Homo sapiens SNX6 Sorting nexin-6 (entries 1 to 240 of 963)

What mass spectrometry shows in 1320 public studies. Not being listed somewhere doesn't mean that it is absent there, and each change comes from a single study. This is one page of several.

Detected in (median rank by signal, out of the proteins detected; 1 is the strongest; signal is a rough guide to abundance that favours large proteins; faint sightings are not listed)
- synovial membrane; rank 290 of 7000 (1 study)
- osteoblasts; rank 350 of 7100 (1 study)
- cultured breast cell line; rank 360 of 6900 (1 study)
- mammary epithelial and breast cancer cell lines; rank 330 of 4300 (1 study)
- THP-1 macrophages (Homo sapiens with Vaccinia virus); rank 500 of 7200 (1 study)
- pericytes (Homo sapiens with Severe acute respiratory syndrome coronavirus 2); rank 480 of 6500 (1 study)
- iPSC-derived cardioids; rank 410 of 4600 (1 study)
- luminal progenitor cells; rank 470 of 5800 (1 study)
- pericytes (Homo sapiens with Human immunodeficiency virus 1 with Severe acute respiratory syndrome coronavirus 2); rank 490 of 6500 (1 study)
- CHME3 cells; rank 390 of 3800 (1 study)
- tumor; rank 510 of 6200 (1 study)
- HFFF-TERT fibroblasts (Homo sapiens with human cytomegalovirus); rank 500 of 5800 (1 study)
- pericytes; rank 550 of 6500 (1 study)
- mesangial cells; rank 570 of 6800 (1 study)
- HFFF-TERT fibroblasts; rank 580 of 6900 (2 studies, 530 to 620)
- giant cell tumor of bone cells; rank 590 of 7000 (1 study)
- KM12L4a cells; rank 530 of 5600 (1 study)
- iPSC-derived neuronal cells; rank 620 of 7600 (1 study)
- blastocyst; rank 540 of 5800 (1 study)
- pleura; rank 540 of 5500 (1 study)
- embryoid bodies; rank 620 of 7200 (1 study)
- trophoblast stem cells; rank 540 of 5200 (2 studies, 330 to 760)
- NCI-H1568 cells; rank 640 of 7200 (1 study)
- HFFF-TERT fibroblasts (Homo sapiens with Vaccinia virus); rank 640 of 6900 (2 studies, 610 to 670)
- placental villi; rank 440 of 3200 (1 study)
- pancreatic neuroendocrine neoplasm; rank 650 of 7000 (1 study)
- low-grade serous ovarian carcinoma cell lines; rank 580 of 5500 (1 study)
- pancreatic tumor; rank 700 of 7600 (3 studies, 690 to 750)
- HFFF2 cells; rank 660 of 6700 (1 study)
- iPSC-derived astrocytes (Homo sapiens with JC polyomavirus); rank 700 of 7600 (1 study)
- HCA2 fibroblasts; rank 360 of 2000 (1 study)
- skeletal muscle myotubes; rank 480 of 3400 (2 studies, 460 to 500)
- iPSC-derived microglia; rank 570 of 4800 (4 studies, 420 to 1500)
- placenta barrier model; rank 740 of 7000 (1 study)
- skin organoid epidermis; rank 750 of 7100 (1 study)
- SK-N-SH cells (Homo sapiens with Severe acute respiratory syndrome coronavirus 2); rank 620 of 4600 (1 study)
- blood platelets; rank 520 of 3200 (3 studies, 500 to 930)
- osteosarcoma cells; rank 780 of 7100 (1 study)
- microglia; rank 780 of 7200 (1 study)
- HLE-B3 cells; rank 630 of 4600 (1 study)
- fibroblasts (Homo sapiens with human cytomegalovirus); rank 760 of 6600 (1 study)
- kidney tubular epithelial cells; rank 900 of 9200 (1 study)
- SNU-C5 cells (Homo sapiens with Escherichia coli); rank 900 of 9100 (1 study)
- BT40 cells; rank 650 of 4600 (1 study)
- telencephalic organoids; rank 730 of 5900 (1 study)
- ACH-3P cells; rank 480 of 2600 (1 study)
- SNU-C5 cells; rank 860 of 8000 (1 study)
- bone marrow mesenchymal stem cells; rank 720 of 5500 (2 studies, 640 to 810)
- SW480 and SW620 cells; rank 590 of 3700 (1 study)
- MCF7 and T47D cells; rank 850 of 7400 (1 study)
- BT-549 cells; rank 760 of 5900 (4 studies, 590 to 1200)
- KM12C cells; rank 820 of 6800 (1 study)
- HFFF2 cells (Homo sapiens with Human betaherpesvirus 5); rank 830 of 6800 (1 study)
- OECM-1 cells; rank 830 of 6700 (1 study)
- fibroblasts (Homo sapiens with Murine respirovirus); rank 870 of 7300 (1 study)
- OKF6/TERT1 cells; rank 660 of 4100 (1 study)
- LNCaP AI cells; rank 840 of 6700 (1 study)
- SK-HEP-1 cells; rank 620 of 3600 (1 study)
- KM12SM cells; rank 840 of 6700 (1 study)
- differentiated neural progenitor cells; rank 800 of 5900 (1 study)
- K029A cells; rank 850 of 6600 (1 study)
- MEL202 R625G-DEG cells; rank 930 of 7900 (1 study)
- breast; rank 800 of 5900 (3 studies, 720 to 1800)
- NALM-6 cells; rank 950 of 8100 (1 study)
- retinal pigment epithelium; rank 890 of 7100 (1 study)
- iPSC-derived macrophages; rank 710 of 4500 (4 studies, 480 to 910)
- intermediate monocytes; rank 680 of 4100 (1 study)
- valve interstitial cells; rank 930 of 7600 (1 study)
- T-ALL cells; rank 740 of 4800 (2 studies, 600 to 880)
- SNU-423 cells; rank 880 of 6600 (1 study)
- ovarian clear cell carcinoma cells; rank 850 of 6100 (1 study)
- nasal mucosa; rank 690 of 4000 (1 study)
- adrenal gland; rank 880 of 6300 (3 studies, 450 to 1700)
- nasal epithelium ALI culture (Homo sapiens with Severe acute respiratory syndrome coronavirus 2); rank 730 of 4300 (1 study)
- pancreatic duct-like organoids; rank 810 of 5200 (2 studies, 530 to 1100)
- imBMEP-A cells; rank 670 of 3500 (1 study)
- HaCaT cells (Homo sapiens with Human alphaherpesvirus 1); rank 860 of 5800 (1 study)
- iPSC-derived neural cells; rank 1000 of 8300 (1 study)
- MD55A3 cells; rank 1000 of 7700 (1 study)
- HK-2 cells (Homo sapiens with Severe acute respiratory syndrome coronavirus 2); rank 770 of 4300 (1 study)
- HFFF-TERT fibroblasts (Homo sapiens with Human betaherpesvirus 5); rank 980 of 7000 (2 studies, 600 to 1400)
- MOLT-4 cells; rank 880 of 5600 (2 studies, 850 to 910)
- NB1 cells; rank 1100 of 8300 (2 studies, 640 to 1500)
- nasal epithelium ALI culture; rank 780 of 4300 (1 study)
- SW1990 cells; rank 1000 of 7000 (1 study)
- TEX cells; rank 980 of 6800 (1 study)
- CD34+ hematopoietic stem/progenitor cells; rank 1000 of 7000 (1 study)
- WM239A cells; rank 1000 of 7200 (1 study)
- Ishikawa cells; rank 880 of 5400 (2 studies, 390 to 1400)
- cancer cell lines; rank 1000 of 6900 (2 studies, 780 to 1200)
- hematopoietic stem cells; rank 710 of 3500 (1 study)
- NCI-H1650 cells; rank 700 of 3300 (1 study)
- synovial fibroblasts; rank 940 of 6000 (1 study)
- placental villi (Homo sapiens with Zika virus); rank 700 of 3200 (1 study)
- dermal fibroblasts; rank 900 of 5300 (10 studies, middle half 760 to 1100)
- lymphoma cell lines; rank 1200 of 9100 (1 study)
- Hs 578T cells; rank 930 of 5600 (2 studies, 670 to 1200)
- endothelial cells; rank 820 of 4300 (1 study)
- RD cells (Homo sapiens with Enterovirus A71); rank 630 of 2600 (1 study)
- BJ-5ta cells; rank 1000 of 6400 (1 study)
- cervical squamous cell carcinoma cells; rank 1000 of 6300 (1 study)
- pancreatic β-like cell spheroids; rank 620 of 2400 (1 study)
- cortical organoids; rank 890 of 4900 (4 studies, 660 to 2000)
- skin-derived mast cells; rank 820 of 4100 (1 study)
- leukemic stem/progenitor cells; rank 1100 of 7800 (1 study)
- HUVEC; rank 1000 of 6300 (6 studies, 550 to 1400)
- Mast97 cells; rank 1200 of 8700 (1 study)
- frontal lobe; rank 700 of 3000 (1 study)
- CD4+CCR6+ T cells; rank 920 of 5000 (1 study)
- limbal epithelial stem cells; rank 830 of 4100 (1 study)
- Patu-T cells; rank 680 of 2800 (1 study)
- monocyte-derived dendritic cells; rank 600 of 2100 (1 study)
- mature monocyte-derived dendritic cells (Homo sapiens with human herpesvirus 1); rank 800 of 3800 (1 study)
- mitral valve; rank 710 of 3000 (1 study)
- hTERT RPE-1 cells; rank 1100 of 7100 (3 studies, 780 to 1100)
- circulating osteoprogenitor cells; rank 700 of 2900 (1 study)
- hepatocyte-like cells; rank 750 of 3300 (1 study)
- kidney tubulointerstitium; rank 1100 of 6800 (1 study)
- BEAS-2B cells; rank 940 of 5100 (2 studies, 740 to 1100)
- SH-SY5Y cells; rank 1100 of 7300 (14 studies, middle half 1000 to 1500)
- fibroblasts; rank 1000 of 5700 (6 studies, 850 to 2600)
- Ewing sarcoma xenograft tumors (Homo sapiens with Mus musculus); rank 1000 of 5600 (1 study)
- pancreatic stroma; rank 600 of 2000 (1 study)
- UPMD2 cells; rank 750 of 3200 (1 study)
- HUVEC-CS cells; rank 1000 of 5900 (1 study)
- mature monocyte-derived dendritic cells (Homo sapiens with human herpesvirus 2); rank 830 of 3800 (1 study)
- AML blasts; rank 1000 of 5800 (2 studies, 820 to 1200)
- renal proximal tubular epithelial cells; rank 1200 of 7500 (1 study)
- coronary artery smooth muscle cells; rank 810 of 3600 (2 studies, 730 to 900)
- QBI-293 cells; rank 1100 of 7000 (1 study)
- naive pluripotent stem cells; rank 890 of 4300 (1 study)
- double-positive cells; rank 1000 of 5800 (1 study)
- metastatic tumor; rank 620 of 2100 (1 study)
- U1 cells (Homo sapiens with Human immunodeficiency virus 1); rank 1100 of 6400 (1 study)
- mobilized peripheral blood CD34+ cells; rank 1300 of 8300 (1 study)
- BJ fibroblasts; rank 680 of 2500 (1 study)
- monocyte-derived mature dendritic cells; rank 860 of 3900 (1 study)
- PNT1A cells; rank 1000 of 5300 (1 study)
- aortic endothelial cells; rank 1100 of 6100 (2 studies, 550 to 1600)
- iPSC-derived midbrain dopaminergic neurons; rank 1100 of 6800 (2 studies, 790 to 1500)
- HEK293 Flp-In cells; rank 1300 of 8400 (1 study)
- infrarenal aorta; rank 680 of 2300 (1 study)
- liver spheroids; rank 1100 of 5900 (1 study)
- A1847 cells; rank 930 of 4400 (1 study)
- B cells; rank 750 of 2900 (3 studies, 350 to 1500)
- MRC-5 cells; rank 840 of 3500 (1 study)
- Caco-2 cells (Homo sapiens with Severe acute respiratory syndrome coronavirus 2); rank 1000 of 5100 (4 studies, 860 to 1100)
- OVCAR-8 cells; rank 910 of 4100 (2 studies, 680 to 1100)
- RPMI-8226 cells; rank 990 of 4900 (3 studies, 930 to 1400)
- PC-3 cells; rank 1200 of 6600 (8 studies, middle half 1000 to 1400)
- dental pulp stem cells; rank 940 of 4400 (1 study)
- MAST109 cells; rank 1300 of 8700 (1 study)
- 1321N1 cells; rank 1500 of 11000 (1 study)
- ovarian carcinoma; rank 950 of 4400 (1 study)
- WI-38 cells; rank 720 of 2500 (1 study)
- H4 neuroglioma cells; rank 840 of 3500 (1 study)
- HaCaT cells; rank 1100 of 5800 (5 studies, 860 to 2300)
- TT cells; rank 1300 of 8100 (1 study)
- TIG-3 cells; rank 1200 of 6700 (1 study)
- GAMG cells; rank 1200 of 7000 (2 studies, 940 to 1500)
- colon submucosa/wall; rank 790 of 3000 (1 study)
- Ewing sarcoma cells; rank 1200 of 7300 (1 study)
- DU145 cells; rank 1100 of 6200 (2 studies, 1000 to 1300)
- bone marrow stromal cells; rank 770 of 2800 (2 studies, 450 to 1100)
- mature monocyte-derived dendritic cells; rank 900 of 3800 (1 study)
- HMC3 cells; rank 1300 of 8100 (2 studies, 720 to 1900)
- dermal lymphatic endothelial cells; rank 1000 of 4600 (1 study)
- renal proximal tubular epithelial cells (Homo sapiens with BK polyomavirus); rank 1300 of 7500 (1 study)
- iPSC-derived dopaminergic neurons; rank 1400 of 8800 (1 study)
- hepatic progenitor cells; rank 850 of 3400 (1 study)
- naive B cells; rank 840 of 3300 (2 studies, 840 to 850)
- podocytes; rank 790 of 2900 (1 study)
- EA.hy926 cells; rank 1300 of 7900 (2 studies, 1000 to 1600)
- SK-MEL-147 cells; rank 1300 of 8000 (1 study)
- Panc 10.05 cells; rank 1100 of 5500 (1 study)
- neural progenitor cells; rank 1200 of 6500 (4 studies, 1100 to 1500)
- SiHa cells (Homo sapiens with Human papillomavirus type 16); rank 920 of 3900 (1 study)
- H9 embryonic stem cells; rank 1000 of 4600 (1 study)
- BeWo b30 cells; rank 940 of 4000 (1 study)
- A549 cells; rank 1200 of 6300 (26 studies, middle half 880 to 1700)
- ARPE-19 cells; rank 1200 of 6600 (2 studies, 830 to 1600)
- THP-1 macrophages; rank 1000 of 4900 (9 studies, middle half 800 to 1100)
- liver sinusoidal endothelial cells; rank 1200 of 6800 (1 study)
- H1792 cells; rank 800 of 2900 (1 study)
- monocyte-derived mature dendritic cells (Homo sapiens with Human alphaherpesvirus 2); rank 930 of 3900 (1 study)
- monocytes (Homo sapiens with Zika virus); rank 800 of 2800 (1 study)
- endometrium; rank 940 of 4000 (1 study)
- patient-derived tumoroids; rank 1200 of 6600 (1 study)
- RKO cells; rank 1100 of 5200 (9 studies, middle half 680 to 1200)
- NCI-H292 cells; rank 1200 of 6000 (1 study)
- A549 cells (Homo sapiens with Human adenovirus C serotype 5); rank 1100 of 5600 (1 study)
- monocyte-derived mature dendritic cells (Homo sapiens with Human alphaherpesvirus 1); rank 940 of 3900 (1 study)
- proximal tubular epithelial cells; rank 1200 of 6400 (1 study)
- brain organoids (Homo sapiens with Oropouche virus); rank 1100 of 5200 (1 study)
- SW480 cells; rank 1200 of 6700 (8 studies, middle half 1100 to 2300)
- A549-hACE2 cells; rank 1300 of 6700 (1 study)
- chronic lymphocytic leukemia cells; rank 940 of 3800 (3 studies, 750 to 1000)
- stem cell-derived cardiomyocyte aggregates; rank 970 of 4000 (1 study)
- IMR-90 cells; rank 1300 of 7500 (1 study)
- cardiac fibroblasts; rank 870 of 3200 (2 studies, 700 to 1000)
- neurons; rank 1200 of 5800 (1 study)
- RPE1 cells; rank 850 of 3000 (5 studies, 630 to 1800)
- A549-hACE2 cells (Homo sapiens with Severe acute respiratory syndrome coronavirus 2); rank 1300 of 6700 (1 study)
- vertebra; rank 1200 of 5700 (1 study)
- lung microvascular endothelial cells; rank 1000 of 4600 (1 study)
- skin fibroblasts; rank 990 of 4100 (9 studies, middle half 860 to 1100)
- SaOS-2 cells; rank 1100 of 5400 (2 studies, 920 to 1400)
- aortic smooth muscle cells; rank 1100 of 5300 (1 study)
- brown adipocytes; rank 860 of 3100 (1 study)
- oral squamous cell carcinoma; rank 1000 of 4600 (1 study)
- HMEC-1 cells; rank 900 of 3300 (1 study)
- tumor interstitial fluid; rank 740 of 2200 (1 study)
- peripheral blood mononuclear cells; rank 1200 of 5900 (5 studies, 900 to 1500)
- U2OS cells; rank 1200 of 5400 (17 studies, middle half 1000 to 1700)
- LM2 cells; rank 1300 of 7400 (1 study)
- DKFZ-BT40 cells; rank 1200 of 5600 (1 study)
- H1299 cells; rank 1300 of 7300 (3 studies, 590 to 2600)
- carotid atherosclerotic plaque; rank 860 of 3000 (2 studies, 480 to 1200)
- endothelial colony forming cells; rank 1400 of 8300 (1 study)
- prefrontal cortex; rank 1100 of 5100 (2 studies)
- pheochromocytoma cells; rank 950 of 3600 (1 study)
- memory T cells; rank 1200 of 5500 (1 study)
- Tig120 fibroblasts; rank 930 of 3500 (1 study)
- cardiac endothelial cells; rank 1500 of 8400 (1 study)
- stem cell-derived islets; rank 1100 of 4700 (1 study)
- OE19 cells; rank 920 of 3200 (1 study)
- monocyte-derived macrophages; rank 1000 of 3900 (10 studies, middle half 640 to 1300)
- cerebral organoids; rank 1200 of 5700 (8 studies, middle half 1000 to 1400)
- DKFZ-BT66 cells; rank 1200 of 5700 (1 study)
- pancreatic tumor stroma; rank 710 of 1900 (1 study)
- SCC13 cells; rank 1100 of 4400 (1 study)
- skull bone marrow; rank 1100 of 4300 (1 study)
- H460 cells; rank 1300 of 6500 (1 study)
- fibroblastic foci; rank 840 of 2700 (1 study)
- sensorimotor cortex; rank 920 of 3200 (1 study)
- BLM cells; rank 1400 of 7700 (1 study)
- myoblasts (Homo sapiens with Zika virus); rank 930 of 3300 (1 study)
- iPSC-derived endothelial cells; rank 1300 of 6700 (1 study)
- frontal cortex; rank 1000 of 3900 (4 studies, 680 to 1900)
- tear fluid; rank 900 of 3000 (5 studies, 610 to 1300)